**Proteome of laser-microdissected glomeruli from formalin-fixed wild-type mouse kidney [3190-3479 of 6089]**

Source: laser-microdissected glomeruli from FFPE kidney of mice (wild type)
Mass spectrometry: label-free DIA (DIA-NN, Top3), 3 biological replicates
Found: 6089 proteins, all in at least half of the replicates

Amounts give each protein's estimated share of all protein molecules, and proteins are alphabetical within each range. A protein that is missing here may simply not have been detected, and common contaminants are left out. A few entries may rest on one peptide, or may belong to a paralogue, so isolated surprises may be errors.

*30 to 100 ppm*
Alanine--tRNA ligase, mitochondrial (Aars2)
ATP-binding cassette sub-family A member 2 (Abca2)
ATP-dependent translocase ABCB1 (Abcb1a)
Arf-GAP with coiled-coil, ANK repeat and PH domain-containing protein 2 (Acap2)
Acyl-coenzyme A thioesterase 11 (Acot11)
Long-chain-fatty-acid--CoA ligase 4 (Acsl4)
Acyl-CoA synthetase short-chain family member 3, mitochondrial (Acss3)
Arf-GAP with GTPase, ANK repeat and PH domain-containing protein 3 (Agap3)
A-kinase anchor protein 7 isoform gamma (Akap7)
Ankyrin repeat domain-containing protein 46 (Ankrd46)
ADP-ribosylation factor GTPase-activating protein 3 (Arfgap3)
Rho GTPase-activating protein 10 (Arhgap10)
Rho GTPase-activating protein 25 (Arhgap25)
Rho GTPase-activating protein 44 (Arhgap44)
Rho guanine nucleotide exchange factor 5 (Arhgef5)
Armadillo repeat-containing protein 8 (Armc8)
Alpha-tubulin N-acetyltransferase 1 (Atat1)
Atrophin-1 (Atn1)
Phospholipid-transporting ATPase IH (Atp11a)
V-type proton ATPase subunit C 2 (Atp6v1c2)
Ataxin-1-like (Atxn1l)
Ataxin-7-like protein 3B (Atxn7l3b)
Cell death regulator Aven (Aven)
Galactosylgalactosylxylosylprotein 3-beta-glucuronosyltransferase 3 (B3gat3)
BAR/IMD domain-containing adapter protein 2 (Baiap2)
BCAS3 microtubule associated cell migration factor (Bcas3)
Mitochondrial chaperone BCS1 (Bcs1l)
Bridge-like lipid transfer protein family member 3B (Bltp3b)
BMP-2-inducible protein kinase (Bmp2k)
BLOC-1-related complex subunit 6 (Borcs6)
Barttin (Bsnd)
Complement C1q subcomponent subunit B (C1qb)
Carbonic anhydrase 13 (Ca13)
Calpain-7 (Capn7)
Caspase recruitment domain-containing protein 10 (Card10)
Platelet glycoprotein 4 (Cd36)
Cytidine and dCMP deaminase domain-containing protein 1 (Cdadc1)
Cyclin-dependent kinase 5 (Cdk5)
Ceramide synthase 2 (Cers2)
Ceramide transfer protein (Cert1)
Complement factor B (Cfb)
Cholesin (Chlsn)
C-type lectin domain family 11 member A (Clec11a)
Calmin (Clmn)
Lipid scramblase CLPTM1L (Clptm1l)
CKLF-like MARVEL transmembrane domain-containing protein 6 (Cmtm6)
Collagen alpha-1(III) chain (Col3a1)
COMM domain-containing protein 3 (Commd3)
Ubiquinone biosynthesis monooxygenase COQ6, mitochondrial (Coq6)
Cytochrome c oxidase copper chaperone (Cox17)
Cleavage and polyadenylation specificity factor subunit 2 (Cpsf2)
Histone lysine acetyltransferase CREBBP (Crebbp)
Carboxy-terminal domain RNA polymerase II polypeptide A small phosphatase 1 (Ctdsp1)
CTD small phosphatase-like protein 2 (Ctdspl2)
Cullin-4A (Cul4a)
Cytochrome P450 2S1 (Cyp2s1)
Cytohesin-1 (Cyth1)
Disabled homolog 2-interacting protein (Dab2ip)
Small ribosomal subunit protein mS29 (Dap3)
DCN1-like protein 5 (Dcun1d5)
ATP-dependent RNA helicase DDX24 (Ddx24)
Probable ATP-dependent RNA helicase DDX47 (Ddx47)
DEP domain-containing mTOR-interacting protein (Deptor)
Deoxyribose-phosphate aldolase (Dera)
Derlin-1 (Derl1)
2-oxoadipate dehydrogenase complex component E1 (Dhtkd1)
DNA methyltransferase 1-associated protein 1 (Dmap1)
DmX-like protein 1 (Dmxl1)
DnaJ homolog subfamily B member 2 (Dnajb2)
DnaJ homolog subfamily C member 7 (Dnajc7)
DnaJ homolog subfamily C member 8 (Dnajc8)
EGF-containing fibulin-like extracellular matrix protein 1 (Efemp1)
EF-hand domain-containing protein D1 (Efhd1)
Protein EFR3 homolog A (Efr3a)
ELMO domain-containing protein 2 (Elmod2)
Elongin-A (Eloa)
Ribosomal RNA small subunit methyltransferase NEP1 (Emg1)
Echinoderm microtubule-associated protein-like 3 (Eml3)
EGF domain-specific O-linked N-acetylglucosamine transferase (Eogt)
Band 4.1-like protein 1 (Epb41l1)
Ergosterol biosynthetic protein 28 homolog (Erg28)
Espin (Espn)
Protein C-ets-1 (Ets1)
Exocyst complex component 3-like protein 4 (Exoc3l4)
Fatty acid-binding protein 5 (Fabp5)
Serine protease FAM111A (Fam111a)
Protein FAM210B, mitochondrial (Fam210b)
Protein FAM3A (Fam3a)
Fibrillin-2 (Fbn2)
F-box and leucine-rich protein 22 (Fbxl22)
L-fucose kinase (Fcsk)
FHF complex subunit HOOK interacting protein 2A (Fhip2a)
Flavin-containing monooxygenase 5 (Fmo5)
Protein farnesyltransferase/geranylgeranyltransferase type-1 subunit alpha (Fnta)
Protein FRG1 (Frg1)
Alpha-ketoglutarate-dependent dioxygenase FTO (Fto)
GRB2-associated-binding protein 2 (Gab2)
2-amino-3-ketobutyrate coenzyme A ligase, mitochondrial (Gcat)
GRIP and coiled-coil domain-containing protein 1 (Gcc1)
GRIP and coiled-coil domain-containing protein 2 (Gcc2)
Ribosome-releasing factor 2, mitochondrial (Gfm2)
Vitamin K-dependent gamma-carboxylase (Ggcx)
PDZ domain-containing protein GIPC1 (Gipc1)
Gap junction alpha-5 protein (Gja5)
Mannose-1-phosphate guanylyltransferase regulatory subunit alpha (Gmppa)
Golgi membrane protein 1 (Golm1)
Transcription initiation factor IIB (Gtf2b)
General transcription factor IIE subunit 2 (Gtf2e2)
General transcription factor IIF subunit 1 (Gtf2f1)
General transcription factor 3C polypeptide 4 (Gtf3c4)
Protein HID1 (Hid1)
High mobility group protein 20A (Hmg20a)
Heat shock 70 kDa protein 13 (Hspa13)
Intraflagellar transport protein 22 homolog (Ift22)
Inverted formin-2 (Inf2)
Phosphatidylinositol 3,4,5-trisphosphate 5-phosphatase 2 (Inppl1)
Integrator complex subunit 1 (Ints1)
IQ motif and ankyrin repeat domain-containing protein 1 (Iqank1)
Interferon regulatory factor 3 (Irf3)
Immunoglobulin superfamily containing leucine-rich repeat protein (Islr)
Integrin alpha-7 (Itga7)
Integrin beta-4 (Itgb4)
Inositol 1,4,5-trisphosphate-gated calcium channel ITPR3 (Itpr3)
Kinesin-like protein KIF21A (Kif21a)
Ragulator complex protein LAMTOR3 (Lamtor3)
Glutathione S-transferase LANCL1 (Lancl1)
Serine/threonine-protein kinase LATS1 (Lats1)
Probable D-lactate dehydrogenase, mitochondrial (Ldhd)
Lysosomal acid lipase/cholesteryl ester hydrolase (Lipa)
Lethal(2) giant larvae protein homolog 1 (Llgl1)
Lipase maturation factor 1 (Lmf1)
Volume-regulated anion channel subunit LRRC8A (Lrrc8a)
Leucine-rich repeat flightless-interacting protein 2 (Lrrfip2)
Mitotic spindle assembly checkpoint protein MAD1 (Mad1l1)
m-AAA protease-interacting protein 1, mitochondrial (Maip1)
Dual specificity mitogen-activated protein kinase kinase 1 (Map2k1)
Dual specificity mitogen-activated protein kinase kinase 3 (Map2k3)
Dual specificity mitogen-activated protein kinase kinase 5 (Map2k5)
Dual specificity mitogen-activated protein kinase kinase 6 (Map2k6)
Monoglyceride lipase (Mgll)
Glutathione S-transferase 3, mitochondrial (Mgst3)
MICAL-like protein 2 (Micall2)
Calcium uptake protein 2, mitochondrial (Micu2)
MOB kinase activator 2 (Mob2)
Molybdopterin synthase sulfur carrier subunit (Mocs2)
Putative helicase MOV-10 (Mov10)
Large ribosomal subunit protein uL2m (Mrpl2)
Small ribosomal subunit protein bS1m (Mrps28)
Small ribosomal subunit protein mS33 (Mrps33)
Small ribosomal subunit protein mS35 (Mrps35)
Small ribosomal subunit protein uS9m (Mrps9)
Mitochondrial fission process protein 1 (Mtfp1)
Monofunctional C1-tetrahydrofolate synthase, mitochondrial (Mthfd1l)
Phosphatidylinositol-3,5-bisphosphate 3-phosphatase MTMR2 (Mtmr2)
Unconventional myosin-Va (Myo5a)
Nuclear cap-binding protein subunit 3 (Ncbp3)
Nuclear distribution protein nudE homolog 1 (Nde1)
Protein NDRG2 (Ndrg2)
Nucleoside diphosphate kinase homolog 7 (Nme7)
NmrA-like family domain-containing protein 1 (Nmral1)
NAD-capped RNA hydrolase NUDT12 (Nudt12)
FMR1-interacting protein NUFIP2 (Nufip2)
Nuclear pore complex protein Nup88 (Nup88)
ORM1-like protein 3 (Ormdl3/Ormdl2)
tRNA N6-adenosine threonylcarbamoyltransferase (Osgep)
Prolyl 3-hydroxylase 2 (P3h2)
Paired box protein Pax-8 (Pax8)
Programmed cell death protein 4 (Pdcd4)
cGMP-dependent 3',5'-cyclic phosphodiesterase (Pde2a)
PDZ and LIM domain protein 4 (Pdlim4)
Sister chromatid cohesion protein PDS5 homolog A (Pds5a)
Pescadillo homolog (Pes1)
Peroxisomal biogenesis factor 39 (Pex39)
Prefoldin subunit 6 (Pfdn6)
GPI ethanolamine phosphate transferase 3, catalytic subunit (Pigo)
Phosphatidylinositol 4-phosphate 3-kinase C2 domain-containing subunit alpha (Pik3c2a)
PITH domain-containing protein 1 (Pithd1)
1-phosphatidylinositol 4,5-bisphosphate phosphodiesterase gamma-1 (Plcg1)
Pleckstrin homology domain-containing family H member 2 (Plekhh2)
Proteolipid protein 2 (Plp2)
Pyridoxal phosphate homeostasis protein (Plpbp)
Protein POF1B (Pof1b)
DNA-directed RNA polymerase II subunit RPB7 (Polr2g)
DNA-directed RNA polymerases I, II, and III subunit RPABC3 (Polr2h)
Liprin-alpha-2 (Ppfia2)
RING-type E3 ubiquitin-protein ligase PPIL2 (Ppil2)
Nuclear inhibitor of protein phosphatase 1 (Ppp1r8)
Serine/threonine-protein phosphatase 2A 55 kDa regulatory subunit B delta isoform (Ppp2r2d)
Serine/threonine-protein phosphatase 4 regulatory subunit 2 (Ppp4r2)
Polyglutamine-binding protein 1 (Pqbp1)
Guanine nucleotide-exchange factor SEC12 (Preb)
5'-AMP-activated protein kinase catalytic subunit alpha-2 (Prkaa2)
Protein kinase C delta type (Prkcd)
Prominin-1 (Prom1)
Protein PRRC1 (Prrc1)
Proteasome activator complex subunit 3 (Psme3)
Tyrosine-protein phosphatase non-receptor type 9 (Ptpn9)
Receptor-type tyrosine-protein phosphatase alpha (Ptpra)
Receptor-type tyrosine-protein phosphatase V (Ptprv)
Apoptosis-associated speck-like protein containing a CARD (Pycard)
Nicotinate-nucleotide pyrophosphorylase [carboxylating] (Qprt)
Rab11 family-interacting protein 5 (Rab11fip5)
Ras-related protein Rab-13 (Rab13)
Ras-related protein Rab-24 (Rab24)
Ras-related protein Rab-27B (Rab27b)
Ras-related protein Rab-31 (Rab31)
Rab3 GTPase-activating protein non-catalytic subunit (Rab3gap2)
Ras-related protein Rab-4B (Rab4b)
Ras-related protein Rab-8B (Rab8b)
Geranylgeranyl transferase type-2 subunit alpha (Rabggta)
Guanine nucleotide exchange factor MSS4 (Rabif)
Ran-binding protein 10 (Ranbp10)
Probable arginine--tRNA ligase, mitochondrial (Rars2)
RNA-binding protein 26 (Rbm26)
Protein RCC2 (Rcc2)
Replication factor C subunit 2 (Rfc2)
E3 ubiquitin-protein ligase Rnf220 (Rnf220)
Large ribosomal subunit protein eL32 (Rpl32)
Ras-related GTP-binding protein C (Rragc/Rragd)
Ribonucleoside-diphosphate reductase large subunit (Rrm1)
Secernin-3 (Scrn3)
Signal peptidase complex catalytic subunit SEC11A (Sec11a)
Pigment epithelium-derived factor (Serpinf1)
SH3 domain-binding protein 1 (Sh3bp1)
Protein Shroom2 (Shroom2)
Shootin-1 (Shtn1)
Solute carrier family 22 member 27 (Slc22a27)
Solute carrier family 25 member 36 (Slc25a36/Slc25a33)
Mitochondrial outer membrane protein SLC25A46 (Slc25a46)
Long-chain fatty acid transport protein 3 (Slc27a3)
Proton-coupled zinc antiporter SLC30A9, mitochondrial (Slc30a9)
Adenosine 3'-phospho 5'-phosphosulfate transporter 1 (Slc35b2)
Solute carrier family 35 member F6 (Slc35f6)
Choline transporter-like protein 2 (Slc44a2)
Sodium- and chloride-dependent taurine transporter (Slc6a6)
Structural maintenance of chromosomes protein 5 (Smc5)
SNARE-associated protein Snapin (Snapin)
Sorting nexin-30 (Snx30)
Sorting nexin-7 (Snx7)
Sortilin (Sort1)
Cytospin-A (Specc1l)
Spindlin-1 (Spin1)
SPRY domain-containing protein 7 (Spryd7)
SRSF protein kinase 1 (Srpk1)
Signal recognition particle receptor subunit beta (Srprb)
Protein SSXT (Ss18)
Single-stranded DNA-binding protein 2 (Ssbp2)
Starch-binding domain-containing protein 1 (Stbd1)
Metalloreductase STEAP3 (Steap3)
Syntaxin-17 (Stx17)
Succinyl-CoA:glutarate CoA-transferase (Sugct)
SURP and G-patch domain-containing protein 1 (Sugp1)
Transcription elongation factor SPT4-A (Supt4h1a/Supt4h1b)
Pre-mRNA-splicing factor SYF2 (Syf2)
Peroxynitrite isomerase THAP4 (Thap4)
Thrombospondin type-1 domain-containing protein 4 (Thsd4)
THUMP domain-containing protein 1 (Thumpd1)
Tyrosine-protein kinase receptor Tie-1 (Tie1)
TIP41-like protein (Tiprl)
Calcium load-activated calcium channel (Tmco1)
Transmembrane emp24 domain-containing protein 3 (Tmed3)
Transmembrane protein 33 (Tmem33)
Tetratricopeptide repeat protein 1 (Ttc1)
Tetratricopeptide repeat protein 36 (Ttc36)
Tetratricopeptide repeat protein 7B (Ttc7b)
Ubiquitin-associated protein 2 (Ubap2)
Ubiquitin-conjugating enzyme E2 E2 (Ube2e2/Ube2e3/Ube2e1)
Ubiquitin-like protein 4A (Ubl4a)
UBX domain-containing protein 4 (Ubxn4)
E3 ubiquitin-protein ligase UHRF1 (Uhrf1)
Cytochrome b-c1 complex subunit 6, mitochondrial (Uqcrh)
Vacuolar protein sorting-associated protein 11 homolog (Vps11)
VPS35 endosomal protein-sorting factor-like (Vps35l)
Vam6/Vps39-like protein (Vps39)
Vacuolar protein sorting-associated protein 51 homolog (Vps51)
Serine/threonine-protein kinase VRK1 (Vrk1)
Methylosome protein WDR77 (Wdr77)
Protein Wiz (Wiz)
Wilms tumor protein 1-interacting protein (Wtip)
Protein WWC2 (Wwc2)
Exportin-4 (Xpo4)
X-ray repair cross-complementing protein 6 (Xrcc6)
5'-3' exoribonuclease 1 (Xrn1)
YTH domain-containing family protein 1 (Ythdf1)
Zinc finger CCCH domain-containing protein 18 (Zc3h18)
Palmitoyltransferase ZDHHC5 (Zdhhc5)
AN1-type zinc finger protein 3 (Zfand3)
Zinc finger FYVE domain-containing protein 16 (Zfyve16)
Zinc finger MYM-type protein 4 (Zmym4)
Zinc finger protein 638 (Znf638)